== ZK512.2 (Probable ATP-dependent RNA helicase DDX55 homolog) in Caenorhabditis elegans ==

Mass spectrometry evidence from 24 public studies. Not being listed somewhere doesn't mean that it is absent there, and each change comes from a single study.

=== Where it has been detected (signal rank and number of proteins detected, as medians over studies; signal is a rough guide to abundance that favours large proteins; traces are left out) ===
- gonad [no. 400 of 2500 (1 study)]
- whole animal [no. 910 of 5000 (3 studies, 890 to 1300)]
- L4 larva [no. 1000 of 6000 (1 study)]
- young adult [no. 1000 of 5200 (2 studies, 920 to 1100)]
- whole body [no. 1500 of 5200 (6 studies, 1000 to 2100)]
- gravid adult [no. 1300 of 3400 (1 study)]
- whole organism [no. 1700 of 4100 (6 studies, 1200 to 2600)]
- adult worm [no. 1400 of 2100 (1 study)]
- larva [no. 1800 of 3300 (1 study)]

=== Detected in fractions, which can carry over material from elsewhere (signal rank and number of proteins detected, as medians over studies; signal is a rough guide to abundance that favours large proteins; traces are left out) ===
- L4 larva, mitochondria [no. 830 of 5900 (1 study)]
- whole animal, insoluble fraction [no. 870 of 3900 (1 study)]

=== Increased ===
- added Hsp16.2 vs no added chaperone [insoluble fraction of lysate from non-synchronized hsp-17 deletion Caenorhabditis elegans heated at 37 °C]: 5.1x (n=4)
- added Sip1 vs no added chaperone [insoluble fraction of lysate from non-synchronized hsp-17 deletion Caenorhabditis elegans heated at 37 °C]: 1.7x (n=4)
- ncl-1 RNAi vs control RNAi at adult day 2 [whole adult Caenorhabditis elegans worms fed E. coli HT115]: 1.7x (n=5)
- ncl-1 RNAi vs control RNAi at adult day 6 [whole adult Caenorhabditis elegans worms fed E. coli HT115]: 2.3x (n=5)
- ncl-1 RNAi vs control RNAi at adult day 12 [whole adult Caenorhabditis elegans worms fed E. coli HT115]: 3.1x (n=5)

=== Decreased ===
- added Hsp17 vs no added chaperone [soluble fraction of lysate from non-synchronized hsp-17 deletion Caenorhabditis elegans heated at 37 °C]: 2.3x (n=4)
- day 5 vs day 1 of adulthood, wild type [whole adult C. elegans worms]: 2.2x (n=4)
- daf-2(e1370) vs wild type, both at day 15 of adulthood [whole adult C. elegans worms]: 2.1x (n=4)
- tif-1A RNAi vs control RNAi at adult day 12 [whole adult Caenorhabditis elegans worms fed E. coli HT115]: 1.7x (n=5)
- adult day 12 vs adult day 2, both control RNAi [whole adult Caenorhabditis elegans worms fed E. coli HT115]: 2.2x (n=5)

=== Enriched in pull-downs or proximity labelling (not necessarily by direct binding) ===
- PID-1 immunoprecipitation from wild type vs from pid-1 mutant [anti-PID-1 immunoprecipitations from nongravid adult Caenorhabditis elegans extracts]: 2.3x (n=4)

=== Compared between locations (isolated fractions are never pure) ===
- gonad vs intestine, single-worm tissue [Caenorhabditis elegans]: 19x higher (n=6)
- gonad vs intestine, tissue pooled from five worms [Caenorhabditis elegans]: 3.6x higher (n=4)
- gonad vs intestine [Caenorhabditis elegans]: 14x higher (n=3)